== ARHGAP26 – Rho GTPase-activating protein 26 in Homo sapiens [Q9UNA1] ==

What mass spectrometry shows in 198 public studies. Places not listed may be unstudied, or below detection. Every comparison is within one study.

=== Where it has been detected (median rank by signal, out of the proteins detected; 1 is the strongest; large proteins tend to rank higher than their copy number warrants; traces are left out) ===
  Purkinje cells; rank 410 of 3400 (1 study)
  THP-1 macrophages (Homo sapiens with Vaccinia virus); rank 840 of 7200 (1 study)
  prefrontal cortex; rank 950 of 8500 (1 study)
  white matter; rank 1100 of 6900 (1 study)
  sensorimotor cortex; rank 960 of 3200 (1 study)
  temporal cortex; rank 1200 of 4800 (2 studies, 1000 to 1300)
  middle temporal gyrus; rank 1000 of 3200 (1 study)
  SUIT-2.028 cells; rank 810 of 1700 (1 study)
  perirhinal cortex; rank 1500 of 4900 (1 study)
  dermal microvascular endothelial cells; rank 1800 of 6500 (1 study)
  cerebral cortex; rank 1700 of 5500 (5 studies, 1300 to 2500)
  cerebellum; rank 1400 of 3700 (5 studies, 1100 to 1800)
  iPSC-derived macrophages; rank 2100 of 7200 (2 studies)
  brain; rank 1700 of 4700 (3 studies, 1300 to 3100)
  dorsolateral prefrontal cortex; rank 1300 of 2800 (1 study)
  KM12C cells; rank 2100 of 6800 (1 study)
  KM12 cells; rank 2100 of 6700 (1 study)
  entorhinal cortex; rank 1900 of 4800 (1 study)
  THP-1 macrophages; rank 2100 of 5500 (4 studies, 830 to 3100)
  neutrophils; rank 1800 of 3900 (2 studies, 800 to 2800)
  hippocampus; rank 2000 of 4700 (2 studies, 1700 to 2300)
  frontal cortex; rank 1900 of 3900 (4 studies, 1700 to 2000)
  premotor cortex; rank 1900 of 3700 (1 study)
  Mast97 cells; rank 3000 of 8700 (1 study)
  hepatocytes; rank 2100 of 4100 (1 study)
  monocyte-derived macrophages; rank 2500 of 5700 (4 studies, 2200 to 3600)
  HPAC cells; rank 2600 of 6100 (1 study)
  KM12SM cells; rank 2800 of 6700 (1 study)
  CA1 region of hippocampus; rank 2500 of 5300 (1 study)
  dentate gyrus; rank 2500 of 4900 (1 study)
  A549 cells (Homo sapiens with Influenza A virus); rank 3000 of 7100 (4 studies, 840 to 3800)
  iPSC-derived microglia; rank 2900 of 6700 (2 studies, 1900 to 4000)
  pleura; rank 2700 of 5500 (1 study)
  blastocyst; rank 2800 of 5800 (1 study)
  occipital cortex; rank 2200 of 3800 (1 study)
  KCNR cells; rank 3400 of 8700 (1 study)
  A549 cells (Homo sapiens with Simian adenovirus Y25 with Severe acute respiratory syndrome coronavirus 2); rank 2900 of 6400 (1 study)
  SW620 cells; rank 3200 of 7300 (2 studies, 2800 to 3600)
  PSN1 cells; rank 3600 of 8900 (1 study)
  substantia nigra; rank 2700 of 5200 (1 study)
  SW1990 cells; rank 3200 of 7000 (1 study)
  blood neutrophils; rank 2500 of 4300 (5 studies, 1700 to 2800)
  embryonic stem cells; rank 3700 of 9300 (2 studies, 3200 to 4300)
  renal proximal tubular epithelial cells; rank 3400 of 7500 (1 study)
  renal proximal tubular epithelial cells (Homo sapiens with BK polyomavirus); rank 3400 of 7500 (1 study)
  CD34+ hematopoietic stem/progenitor cells; rank 3300 of 7000 (1 study)
  LM2 cells; rank 3400 of 7100 (1 study)
  MEG-01 cells; rank 3500 of 7400 (1 study)
  monocyte-derived mature dendritic cells; rank 2500 of 3800 (1 study)
  mature monocyte-derived dendritic cells; rank 2500 of 3800 (1 study)
  temporal lobe; rank 2500 of 3800 (1 study)
  Capan-2 cells; rank 2800 of 4900 (1 study)
  tumor; rank 3300 of 6200 (1 study)
  monocyte-derived mature dendritic cells (Homo sapiens with Human alphaherpesvirus 1); rank 2600 of 3900 (1 study)
  parietal cortex; rank 2500 of 3700 (1 study)
  A549 cells; rank 3600 of 7300 (14 studies, middle half 2800 to 4500)
  macrophages; rank 2600 of 3900 (1 study)
  intestinal organoid monolayers (Homo sapiens with microbial community); rank 3400 of 6300 (1 study)
  PANC-1 cells; rank 3800 of 7800 (3 studies, 3600 to 4300)
  ovarian clear cell carcinoma cells; rank 3300 of 6100 (1 study)
  pancreatic islets; rank 2900 of 4700 (1 study)
  LS1034 cells; rank 3800 of 7900 (1 study)
  LS180 cells; rank 4500 of 11000 (1 study)
  bronchoalveolar lavage fluid; rank 2900 of 4600 (1 study)
  foreskin fibroblasts; rank 4100 of 9000 (1 study)
  peripheral blood mononuclear cells; rank 3400 of 6300 (3 studies, 2600 to 4200)
  lung; rank 4300 of 9800 (2 studies, 4200 to 4400)
  patient-derived tumoroids; rank 3500 of 6600 (1 study)
  GP2d cells; rank 3600 of 6700 (1 study)
  T-REx-293 cells; rank 4100 of 8900 (1 study)
  NB1 cells; rank 4100 of 8300 (2 studies, 3200 to 5000)
  Caco-2 cells (Homo sapiens with Severe acute respiratory syndrome coronavirus 2); rank 3900 of 7400 (1 study)
  metastatic pancreatic ductal adenocarcinoma tumor; rank 3800 of 7000 (1 study)
  MAST109 cells; rank 4200 of 8700 (1 study)
  pancreas; rank 3600 of 6300 (2 studies, 3500 to 3700)
  Calu-3 cells (Homo sapiens with Severe acute respiratory syndrome coronavirus 2); rank 3900 of 7400 (3 studies, 2800 to 4700)
  2-cell embryo; rank 3600 of 6100 (1 study)
  dermal lymphatic endothelial cells; rank 3100 of 4600 (1 study)
  Caco-2 cells; rank 4000 of 7400 (1 study)
  colorectal cancer organoids; rank 3600 of 6200 (1 study)
  head and neck squamous cell carcinoma tumor; rank 4400 of 9200 (1 study)
  colon organoids; rank 4000 of 7500 (1 study)
  THP-1 cells; rank 3400 of 5300 (2 studies, 2700 to 4100)
  synovial membrane; rank 3900 of 7000 (1 study)
  colon; rank 3500 of 5600 (2 studies, 2500 to 4600)
  SW480 cells; rank 4100 of 7400 (2 studies, 3500 to 4600)
  colon goblet cells; rank 3900 of 6800 (1 study)
  HCT116 cells; rank 4100 of 7400 (5 studies, 3800 to 5200)
  liver spheroids; rank 3800 of 5900 (1 study)
  AsPC-1 cells; rank 4000 of 6700 (1 study)
  MOLT-4 cells; rank 3500 of 5000 (1 study)
  mesenchymal stem cells; rank 4300 of 7500 (1 study)
  A549-ACE2 cells (Homo sapiens with Severe acute respiratory syndrome coronavirus 2); rank 4000 of 6300 (1 study)
  MV4-11 cells; rank 4300 of 7400 (3 studies, 1700 to 4700)
  A549-ACE2 cells; rank 4000 of 6300 (1 study)
  Calu-3 cells; rank 4300 of 7400 (2 studies, 3900 to 4700)
  Jurkat cells; rank 4400 of 7600 (4 studies, 4300 to 5700)
  SW1463 cells; rank 4700 of 8600 (1 study)
  transplanted colon organoids; rank 4200 of 6700 (1 study)
  A549-ACE2 cells (Homo sapiens with Severe acute respiratory syndrome-related coronavirus); rank 3900 of 5700 (1 study)
  MIA PaCa-2 cells; rank 4000 of 6100 (1 study)
  ML-2 cells; rank 4000 of 5800 (1 study)
  U937 cells; rank 4300 of 6800 (2 studies, 4200 to 4500)
  MM.1S cells; rank 4800 of 8300 (1 study)
  U1 cells (Homo sapiens with Human immunodeficiency virus 1); rank 4300 of 6400 (1 study)
  A549-hACE2 cells (Homo sapiens with Severe acute respiratory syndrome coronavirus 2); rank 4400 of 6700 (1 study)
  GSC456 glioblastoma stem cells; rank 4500 of 7000 (1 study)
  hESC-derived organoids; rank 4600 of 7200 (1 study)
  embryoid bodies; rank 5300 of 9500 (1 study)
  Huh7 cells; rank 5600 of 11000 (1 study)
  induced neurons; rank 4800 of 7800 (2 studies, 4100 to 5600)
  HaCaT cells (Homo sapiens with Human alphaherpesvirus 1); rank 4500 of 6600 (1 study)
  A549-hACE2 cells; rank 4500 of 6700 (1 study)
  pancreatic tumor; rank 5000 of 8200 (2 studies, 5000 to 5100)
  K029A cells; rank 4500 of 6600 (1 study)
  HT-29 cells; rank 5300 of 9100 (3 studies, 4100 to 5700)
  MDA-MB-231 cells; rank 5400 of 9400 (3 studies, 2500 to 6200)
  endothelial colony forming cells; rank 5200 of 8300 (1 study)
  T-ALL cells; rank 4900 of 7500 (1 study)
  TEX cells; rank 4700 of 6800 (1 study)
  microglia; rank 4900 of 7200 (1 study)
  DLD-1 cells; rank 5200 of 8100 (2 studies, 3800 to 6500)
  lung adenocarcinoma cells; rank 4800 of 7100 (2 studies, 3800 to 5900)
  urothelial cells; rank 5000 of 7500 (1 study)
  RC-K8 cells; rank 5100 of 7800 (1 study)
  PC-3 cells; rank 5500 of 9000 (1 study)
  urothelial cells (Homo sapiens with BK polyomavirus); rank 5100 of 7500 (1 study)
  colorectal tumor; rank 5800 of 10000 (1 study)
  cardiac endothelial cells; rank 5400 of 8400 (1 study)
  HEK293T cells; rank 5500 of 8500 (2 studies, 4500 to 6500)
  induced pluripotent stem cells; rank 5300 of 8000 (5 studies, 4500 to 5900)
  KBM-7 cells; rank 5200 of 7500 (1 study)
  NCI-H660 cells; rank 5900 of 9500 (1 study)
  HEK293 cells; rank 5700 of 8700 (3 studies, 5100 to 6300)
  1321N1 cells; rank 6300 of 11000 (1 study)
  HepG2 cells; rank 5500 of 8200 (1 study)
  A375 cells; rank 5800 of 9000 (1 study)
  MDA-MB-468 cells; rank 6400 of 11000 (1 study)
  U2OS cells; rank 6000 of 9300 (2 studies, 5300 to 6600)
  SH-SY5Y cells; rank 6000 of 9400 (3 studies, 3500 to 6000)
  liver endothelial cells; rank 5800 of 8400 (1 study)
  SEM cells; rank 5700 of 8100 (1 study)
  blood outgrowth endothelial cells; rank 5800 of 8300 (1 study)
  ovarian tumor; rank 6100 of 8900 (1 study)
  lung endothelial cells; rank 5900 of 8500 (1 study)
  Merkel cell carcinoma xenograft tumor (Homo sapiens with Mus musculus); rank 6700 of 11000 (1 study)
  iPSC-derived cardiomyocytes; rank 7000 of 11000 (1 study)

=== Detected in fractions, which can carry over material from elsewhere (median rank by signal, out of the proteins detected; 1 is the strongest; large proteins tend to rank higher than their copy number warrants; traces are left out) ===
  cerebral cortex, synaptoneurosomes; rank 570 of 5400 (1 study)
  angular gyrus, sarkosyl-insoluble fraction; rank 1400 of 7500 (1 study)
  angular gyrus, Sarkosyl-soluble fraction; rank 1100 of 4000 (1 study)

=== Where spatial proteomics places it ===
  nucleus (UniProt gives endosome membrane and cytoplasm); NCI-H1975 cells
  plasma membrane; HEK293 cells
  endoplasmic reticulum (UniProt gives endosome membrane and cytoplasm); iNeurons

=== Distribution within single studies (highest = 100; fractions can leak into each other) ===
  biliary tract cancer cell lines 100, urinary tract cancer cells 96, pancreas cancer cell lines 88, thyroid cancer cells 75, down to bone cancer cell lines 29
  HCC1937 cells 100, HCC1187 cells 96, HCC1569 cells 77, BT-549 cells 76, down to LCC2 cells 33
  BT-20 cells 100, HCC38 cells 98, MDA-MB-157 cells 87, HCC1143 cells 64, down to T47D cells 35
  COG-LL-317 cells 100, Kasumi-10 cells 83, MOLT-17 cells 74, RPMI-8402 cells 74, down to CCRF-SB cells 22
  HPAC cells 100, SW1990 cells 68, AsPC-1 cells 41, MIA PaCa-2 cells 32, down to PANC-1 cells 7

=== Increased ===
  human A549 cells | PR8 wild-type influenza A virus infection vs mock | 1.8x (n=6)
  differentiated polarized monolayers of human ARPE-19 cells | LPS (24 h) vs untreated | 1.3x (n=3)
  microdissected parenchymal regions of pancreas from pancreatic ductal adenocarcinoma patients | neoplastic parenchyma vs histologically healthy acinar parenchyma | 7.2x (n=9)
  patient-derived GNS166 glioma stem cells cultured as adherent neural stem cell cultures | 5 µM FRB44 vs untreated | 1.7x (n=4)
  patient-derived GNS166 glioma stem cells cultured as adherent neural stem cell cultures | 5 µM FRB56 vs untreated | 1.8x (n=4)
  human HCC827 lung adenocarcinoma cells | gefitinib-resistant HCC827/GR vs parental HCC827 | 1.8x (n=3)
  human hiPSC-derived Ngn2-induced neurons vs human hiPSCs | Ngn2-induced neurons (18 days) vs hiPSCs | 6.3x (n=2)
  H9 human embryonic stem cells differentiating into induced neurons by NGN2 induction | day 2 vs day 0 of neuronal differentiation | 1.5x (n=2)
  H9 human embryonic stem cells differentiating into induced neurons by NGN2 induction | day 4 vs day 0 of neuronal differentiation | 1.6x (n=2)
  human Ff-I01 iPSCs differentiated into hepatocyte-like cells in 2D culture | day 11 of differentiation vs day 0 iPSCs | 1.6x (n=3)
  human Ff-I01 iPSCs differentiated into hepatocyte-like cells in 2D culture | day 13 of differentiation vs day 0 iPSCs | 1.6x (n=3)
  primary human monocyte-derived macrophages differentiated in vitro from blood CD14+ monocytes | M2a (M-CSF, then IL-4 and IL-13) vs M1 (GM-CSF, then LPS and IFN-γ) | quantified only in M2a (n=4)
  primary human monocyte-derived macrophages differentiated in vitro from blood CD14+ monocytes | M2c (M-CSF, then IL-10) vs M1 (GM-CSF, then LPS and IFN-γ) | quantified only in M2c (n=4)
  human OCI-Ly18 diffuse large B cell lymphoma cells | EZH2 inhibitor vs DMSO | 1.6x (n=4)
  laser-microdissected cells from formalin-fixed prostate tissue of a patient with signet ring cell carcinoma | signet ring carcinoma cells vs non-cancerous epithelial cells | 2.6x (n=3)
  in vitro differentiated human SGBS adipocytes | 10 µM TBBPA vs DMSO (8 days) | 2.3x (n=4)
  in vitro differentiated human SGBS adipocytes | 10 µM TCBPA vs DMSO (8 days) | 1.6x (n=4)
  human SU-DHL-6 diffuse large B cell lymphoma cells | DOT1L inhibitor plus EZH2 inhibitor vs DMSO | 1.6x (n=4)
  human SW620 colorectal adenocarcinoma cells vs human SW480 colorectal adenocarcinoma cells | SW620 vs SW480 cells | 2x (n=3)
  PMA-differentiated human THP-1 macrophages vs human THP-1 cells | PMA-differentiated M0 macrophages vs undifferentiated THP-1 monocytes | 2.7x (n=3)
  PMA-differentiated human THP-1 macrophages | M2-like polarization (IL-4 + IL-13) vs M0 macrophages | 1.7x (n=3)
  human U1 promonocytic cells latently infected with HIV-1 | prostratin vs untreated | 1.3x (n=3)

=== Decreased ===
  purified blood neutrophil granulocytes from humans | chronic granulomatous disease vs healthy | 1.6x (n=5)
  brain tissue from human donors | c9+FTLD-TDP vs healthy control | 2.4x (n=10)
  brain microvessels isolated from post-mortem human cortex | development group (neonates and infants) vs children and adults | 5.4x (n=10)
  embryoid bodies differentiated from human hi12 iPSCs vs human hi12 induced pluripotent stem cells | embryoid bodies vs iPSCs | 1.5x (n=3)
  embryoid bodies differentiated from human HS980 embryonic stem cells vs human HS980 embryonic stem cells | embryoid body differentiation vs undifferentiated stem cells | 1.3x (n=3)
  laser-microdissected epithelial cells from human fallopian tube lesions and high-grade serous carcinoma | invasive carcinoma vs FOXJ1-negative epithelium | 2.3x (n=6)
  frontal cortex tissue homogenates from human donors | Alzheimer's disease (Braak 4-6) vs non-demented controls (Braak 0-3) | 1.5x (n=30)
  frontal cortex tissue homogenates from human donors | cerebral amyloid angiopathy vs non-demented controls (Braak 0-3) | 2.3x (n=5)
  H9 human embryonic stem cells differentiating into induced neurons by NGN2 induction | day 1 vs day 0 of neuronal differentiation | 1.6x (n=2)
  human iPSC-derived cells carrying doxycycline-inducible NGN2, cultured feeder-free | day 7 of neuronal induction vs undifferentiated iPSCs | 1.8x (n=3)
  human iPSC-derived cells carrying doxycycline-inducible NGN2, cultured feeder-free | day 14 of neuronal induction vs undifferentiated iPSCs | 1.7x (n=3)
  human iPSC-derived cortical neurons | HTT antisense oligonucleotide vs non-targeting control antisense oligonucleotide | 3.2x (n=5)
  human KOLF2.1J iPSCs differentiated into neurons in culture | day 14 of neuronal differentiation vs undifferentiated iPSCs | 71x (n=5)
  human MDA-MB-231 breast cancer cells | palbociclib (7 days) vs DMSO, in serum-containing medium | 1.4x (n=2)
  human MDA-MB-231 breast cancer cells | palbociclib (7 days) vs DMSO, serum-free medium for the last 24 h | 1.4x (n=3)
  in vitro polarized macrophages derived from blood monocytes of healthy donors | M1 polarization (LPS + IFN-gamma) vs M2 polarization (IL-4 + IL-13) | 3.6x (n=3)
  human OMM2.5 uveal melanoma cells expressing Cas9 with a doxycycline-inducible CDS2 sgRNA | doxycycline-induced CDS2 knockout vs DMSO vehicle | 1.3x (n=3)
  in vitro differentiated human SGBS adipocytes | 10 µM TBBPS vs DMSO (8 days) | 1.6x (n=4)
  human UM-Chor1 chordoma cells expressing Cas9 | TBXT-inhibiting DARPin D4 vs control DARPin E3_5, both with non-targeting sgRNA | 2.6x (n=3)

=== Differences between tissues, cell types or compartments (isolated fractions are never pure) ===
  washed milk fat globules from human breast milk | milk fat globule membrane fraction vs intact milk fat globules | 3.3x higher (n=12)
  cortical brain tissue of healthy adult humans | isolated cerebral vessels vs bulk cortical tissue | 2x lower (n=4)
  laser-microdissected epithelial cells from human fallopian tube lesions and high-grade serous carcinoma | FOXJ1-positive vs FOXJ1-negative epithelium | 1.8x lower (n=25)

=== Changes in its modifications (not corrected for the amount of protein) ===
  S152 phosphorylation (Q9UNA1): human PANC-1 pancreatic carcinoma cells | vvDD-IL2 vaccinia virus infection vs mock | 3.7x higher (n=4)
  S588 phosphorylation (Q9UNA1): human PANC-1 pancreatic carcinoma cells | vvDD-IL2 vaccinia virus infection vs mock | 1.4x higher (n=4)
  Y371 phosphotyrosine (Q9UNA1): washed blood platelets from healthy adult volunteers | CRP-XL (10 µg/ml, 5 min) vs resting | 1.9x higher (n=5)
  Y371 phosphotyrosine (Q9UNA1): human TMD8 lymphoma cells expressing BTK | BTK L528W vs wild-type BTK, both DMSO-treated | 1.3x higher (n=2)
  Y371 phosphotyrosine (Q9UNA1): human TMD8 lymphoma cells expressing BTK | pirtobrutinib vs DMSO in wild-type BTK cells | 2.7x higher (n=2)
  Y371 phosphotyrosine (Q9UNA1): human TMD8 lymphoma cells expressing BTK | pirtobrutinib vs DMSO in BTK L528W cells | 1.7x higher (n=3)